== MRPS27 mitochondrial ribosomal protein S27, Equus caballus ==

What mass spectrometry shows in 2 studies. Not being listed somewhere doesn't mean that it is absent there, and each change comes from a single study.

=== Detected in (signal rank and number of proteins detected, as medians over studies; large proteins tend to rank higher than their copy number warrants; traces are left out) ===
- right ventricle [#1100 of 4600 (1 study)]
- right atrium [#1100 of 4800 (1 study)]
- left ventricle [#1100 of 4500 (1 study)]
- left atrium [#1300 of 3500 (2 studies, 1100 to 1500)]